== RHTO_02923 Mitochondrial ribosomal protein subunit S27 in Rhodotorula toruloides ==

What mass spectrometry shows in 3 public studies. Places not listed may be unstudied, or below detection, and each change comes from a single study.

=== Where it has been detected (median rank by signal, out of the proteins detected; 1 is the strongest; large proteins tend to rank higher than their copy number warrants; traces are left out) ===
- cultured cells  #590 of 2800 (3 studies, 340 to 1400)

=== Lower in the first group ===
- xylose vs glucose as sole carbon source — Rhodotorula toruloides CBS 14 cells grown in batch bioreactor cultures under nitrogen limitation — 1.6x (n=3)
- 120 h stationary phase vs 48 h exponential phase — Rhodotorula toruloides cells grown on xylose in batch bioreactors — 1.7x (n=3)
- 168 h late stationary phase vs 48 h exponential phase — Rhodotorula toruloides cells grown on xylose in batch bioreactors — 1.6x (n=3)